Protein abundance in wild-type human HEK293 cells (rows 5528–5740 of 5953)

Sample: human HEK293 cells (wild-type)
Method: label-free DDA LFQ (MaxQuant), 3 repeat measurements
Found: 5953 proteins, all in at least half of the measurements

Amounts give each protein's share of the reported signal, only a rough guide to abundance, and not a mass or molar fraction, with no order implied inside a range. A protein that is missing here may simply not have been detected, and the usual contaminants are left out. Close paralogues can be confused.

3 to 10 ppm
AAK1 – AP2-associated protein kinase 1
AFTPH – Aftiphilin
ALKBH7 – Alpha-ketoglutarate-dependent dioxygenase alkB homolog 7, mitochondrial
ANKRD16 – Ankyrin repeat domain-containing protein 16
ANKRD39 – Ankyrin repeat domain-containing protein 39
AP1G2 – AP-1 complex subunit gamma-like 2
APC – Adenomatous polyposis coli protein
ARHGAP11A – Rho GTPase-activating protein 11A
ARID4A – AT-rich interactive domain-containing protein 4A
ARPIN – Arpin
ASIC1 – Acid-sensing ion channel 1
ATF3 – Cyclic AMP-dependent transcription factor ATF-3
ATF7 – Cyclic AMP-dependent transcription factor ATF-7
ATP9A – Probable phospholipid-transporting ATPase IIA
BANP – Protein BANP
BET1L – BET1-like protein
BICRA – BRD4-interacting chromatin-remodeling complex-associated protein
BLOC1S6 – Biogenesis of lysosome-related organelles complex 1 subunit 6
BRD9 – Bromodomain-containing protein 9
BUB1 – Mitotic checkpoint serine/threonine-protein kinase BUB1
C6orf89 – Bombesin receptor-activated protein C6orf89
CAMSAP1 – Calmodulin-regulated spectrin-associated protein 1
CCDC186 – Coiled-coil domain-containing protein 186
CCM2 – Cerebral cavernous malformations 2 protein
CDC25C – M-phase inducer phosphatase 3
CDK5RAP2 – CDK5 regulatory subunit-associated protein 2
CEP131 – Centrosomal protein of 131 kDa
CEP44 – Centrosomal protein of 44 kDa
CERK – Ceramide kinase
CHMP4C – Charged multivesicular body protein 4c
CIB1 – Calcium and integrin-binding protein 1
CIR1 – Corepressor interacting with RBPJ 1
CNOT4 – CCR4-NOT transcription complex subunit 4
CNTN1 – Contactin-1
COMMD7 – COMM domain-containing protein 7
CREB5 – Cyclic AMP-responsive element-binding protein 5
CROT – Peroxisomal carnitine O-octanoyltransferase
CYB5R4 – Cytochrome b5 reductase 4
D2HGDH – D-2-hydroxyglutarate dehydrogenase, mitochondrial
DGLUCY – D-glutamate cyclase, mitochondrial
DHX34 – Probable ATP-dependent RNA helicase DHX34
DLG5 – Disks large homolog 5
DLX6/DLX1 – Homeobox protein DLX-6
DMXL1 – DmX-like protein 1
DNAJB4 – DnaJ homolog subfamily B member 4
DNAJC25 – DnaJ homolog subfamily C member 25
DONSON – Protein downstream neighbor of Son
DVL1/DVL1P1 – Segment polarity protein dishevelled homolog DVL-1
EBF3 – Transcription factor COE3
EFNB3 – Ephrin-B3
ELMO2 – Engulfment and cell motility protein 2
ELP4 – Elongator complex protein 4
ENPEP – Glutamyl aminopeptidase
ERAP2 – Endoplasmic reticulum aminopeptidase 2
ERI1 – 3'-5' exoribonuclease 1
EXO1 – Exonuclease 1
FAM120B – Constitutive coactivator of peroxisome proliferator-activated receptor gamma
FANCG – Fanconi anemia group G protein
FARS2 – Phenylalanine--tRNA ligase, mitochondrial
FBN2 – Fibrillin-2
FBRS – Probable fibrosin-1
FHIT – Bis(5'-adenosyl)-triphosphatase
FKRP – Ribitol 5-phosphate transferase FKRP
FNDC3B – Fibronectin type III domain-containing protein 3B
FOXRED2 – FAD-dependent oxidoreductase domain-containing protein 2
FYTTD1 – UAP56-interacting factor
GIT2 – ARF GTPase-activating protein GIT2
GLB1L2 – Beta-galactosidase-1-like protein 2
GPRC5A – Retinoic acid-induced protein 3
GPRC5C – G-protein coupled receptor family C group 5 member C
GRK2 – Beta-adrenergic receptor kinase 1
GSTT2/GSTT2B – Glutathione S-transferase theta-2
GTF2H5 – General transcription factor IIH subunit 5
HEATR5B – HEAT repeat-containing protein 5B
HMG20B – SWI/SNF-related matrix-associated actin-dependent regulator of chromatin subfamily E member 1-related
ICE2 – Little elongation complex subunit 2
IFT20 – Intraflagellar transport protein 20 homolog
IFT46 – Intraflagellar transport protein 46 homolog
INPP5A – Inositol polyphosphate-5-phosphatase A
INPPL1 – Phosphatidylinositol 3,4,5-trisphosphate 5-phosphatase 2
INTS11 – Integrator complex subunit 11
INTS12 – Integrator complex subunit 12
ITPKC – Inositol-trisphosphate 3-kinase C
JMJD1C – Probable JmjC domain-containing histone demethylation protein 2C
KIAA1143 – Uncharacterized protein KIAA1143
KIF7 – Kinesin-like protein KIF7
KIFAP3 – Kinesin-associated protein 3
KMT2D – Histone-lysine N-methyltransferase 2D
LAMA4 – Laminin subunit alpha-4
LDB1 – LIM domain-binding protein 1
LEPR – Leptin receptor
LGALS1 – Galectin-1
LLGL2 – LLGL scribble cell polarity complex component 2
LMBRD2 – G-protein coupled receptor-associated protein LMBRD2
LMO7 – LIM domain only protein 7
LONRF2 – LON peptidase N-terminal domain and RING finger protein 2
LRCH4 – Leucine-rich repeat and calponin homology domain-containing protein 4
LRFN1 – Leucine-rich repeat and fibronectin type III domain-containing protein 1
LRP4 – Low-density lipoprotein receptor-related protein 4
LUM – Lumican
MAD2L1BP – MAD2L1-binding protein
MAGI1 – Membrane-associated guanylate kinase, WW and PDZ domain-containing protein 1
MBTPS2 – Membrane-bound transcription factor site-2 protease
MED22 – Mediator of RNA polymerase II transcription subunit 22
MED31 – Mediator of RNA polymerase II transcription subunit 31
MED6 – Mediator of RNA polymerase II transcription subunit 6
MEF2D/MEF2C/MEF2A – Myocyte-specific enhancer factor 2D
MFSD10 – Major facilitator superfamily domain-containing protein 10
MIS18BP1 – Mis18-binding protein 1
MTERF2 – Transcription termination factor 2, mitochondrial
MTMR14 – Phosphatidylinositol-3,5-bisphosphate 3-phosphatase MTMR14
MTURN – Maturin
MVD – Diphosphomevalonate decarboxylase
MVK – Mevalonate kinase
N4BP1 – NEDD4-binding protein 1
NAA16 – N-alpha-acetyltransferase 16, NatA auxiliary subunit
NAA30 – N-alpha-acetyltransferase 30
NBR1 – Next to BRCA1 gene 1 protein
NCK1 – SH2/SH3 adapter protein NCK1
NEFM – Neurofilament medium polypeptide
NFIC – Nuclear factor 1 C-type
NGLY1 – Peptide-N(4)-(N-acetyl-beta-glucosaminyl)asparagine amidase
NIPA1 – Magnesium transporter NIPA1
NLRX1 – NLR family member X1
OPTN – Optineurin
OTUD7B – OTU domain-containing protein 7B
PALD1 – Paladin
PAN2 – PAN2-PAN3 deadenylation complex catalytic subunit PAN2
PARP4 – Protein mono-ADP-ribosyltransferase PARP4
PATZ1 – POZ-, AT hook-, and zinc finger-containing protein 1
PAXIP1 – PAX-interacting protein 1
PCGF5 – Polycomb group RING finger protein 5
PIK3CB – Phosphatidylinositol 4,5-bisphosphate 3-kinase catalytic subunit beta isoform
PLCB1 – 1-phosphatidylinositol 4,5-bisphosphate phosphodiesterase beta-1
PLPP1 – Phospholipid phosphatase 1
POFUT2 – GDP-fucose protein O-fucosyltransferase 2
POU3F3 – POU domain, class 3, transcription factor 3
PPM1H – Protein phosphatase 1H
PPP1R12C – Protein phosphatase 1 regulatory subunit 12C
PPP1R15B – Protein phosphatase 1 regulatory subunit 15B
PPP1R35 – Protein phosphatase 1 regulatory subunit 35
PRKAB2 – 5'-AMP-activated protein kinase subunit beta-2
PRKACB – cAMP-dependent protein kinase catalytic subunit beta
PRMT6 – Protein arginine N-methyltransferase 6
PTTG1/PTTG3P/PTTG2 – Securin
PWWP2A – PWWP domain-containing protein 2A
RAB3A – Ras-related protein Rab-3A
RAB3IP – Rab-3A-interacting protein
RAB43 – Ras-related protein Rab-43
RAB6B – Ras-related protein Rab-6B
RABEPK – Rab9 effector protein with kelch motifs
RAD51C – DNA repair protein RAD51 homolog 3
RBM23 – Probable RNA-binding protein 23
RGPD8 – RANBP2-like and GRIP domain-containing protein 8
RLF – Zinc finger protein Rlf
RNF138 – E3 ubiquitin-protein ligase RNF138
RNF31 – E3 ubiquitin-protein ligase RNF31
RPAP2 – Putative RNA polymerase II subunit B1 CTD phosphatase RPAP2
RUFY3 – Protein RUFY3
RUNX3 – Runt-related transcription factor 3
RWDD4 – RWD domain-containing protein 4
SHCBP1 – SHC SH2 domain-binding protein 1
SKA2 – Spindle and kinetochore-associated protein 2
SLC15A4 – Solute carrier family 15 member 4
SLC19A2 – Thiamine transporter 1
SLC23A2 – Solute carrier family 23 member 2
SLC25A40 – Mitochondrial glutathione transporter SLC25A40
SLC2A13 – Proton myo-inositol cotransporter
SLC35B1 – Solute carrier family 35 member B1
SLC39A11 – Zinc transporter ZIP11
SMG1 – Serine/threonine-protein kinase SMG1
SMYD2 – N-lysine methyltransferase SMYD2
SPDL1 – Protein Spindly
SRR – Serine racemase
SSX2IP – Afadin- and alpha-actinin-binding protein
STAG1 – Cohesin subunit SA-1
STAT2 – Signal transducer and activator of transcription 2
TANC1 – Protein TANC1
TANGO6 – Transport and Golgi organization protein 6 homolog
TCF25 – Ribosome quality control complex subunit TCF25
TCF3 – Transcription factor E2-alpha
TEPSIN – AP-4 complex accessory subunit Tepsin
TEX2 – Testis-expressed protein 2
TGS1 – Trimethylguanosine synthase
TMEM106C – Transmembrane protein 106C
TMEM127 – Transmembrane protein 127
TMEM68 – DGAT1/2-independent enzyme synthesizing storage lipids
TNIK – TRAF2 and NCK-interacting protein kinase
TRADD – Tumor necrosis factor receptor type 1-associated DEATH domain protein
TRAF6 – TNF receptor-associated factor 6
TRPT1 – tRNA 2'-phosphotransferase 1
TSR3 – 18S rRNA aminocarboxypropyltransferase
TTI2 – TELO2-interacting protein 2
UAP1L1 – UDP-N-acetylhexosamine pyrophosphorylase-like protein 1
UBAC2 – Ubiquitin-associated domain-containing protein 2
UBAP1 – Ubiquitin-associated protein 1
UBR3 – E3 ubiquitin-protein ligase UBR3
UBXN8 – UBX domain-containing protein 8
UHRF2 – E3 ubiquitin-protein ligase UHRF2
ULBP2/RAET1L/RAET1G – UL16-binding protein 2
UNC93B1 – Protein unc-93 homolog B1
USP28 – Ubiquitin carboxyl-terminal hydrolase 28
USP54 – Ubiquitin carboxyl-terminal hydrolase 54
VLDLR – Very low-density lipoprotein receptor
VPS37A – Vacuolar protein sorting-associated protein 37A
WDR76 – WD repeat-containing protein 76
XPO6 – Exportin-6
ZBTB7A – Zinc finger and BTB domain-containing protein 7A
ZC3H7A – Zinc finger CCCH domain-containing protein 7A
ZCCHC17 – Zinc finger CCHC domain-containing protein 17
ZDHHC4 – Palmitoyltransferase ZDHHC4
ZIC2 – Zinc finger protein ZIC 2
ZMYND11 – Zinc finger MYND domain-containing protein 11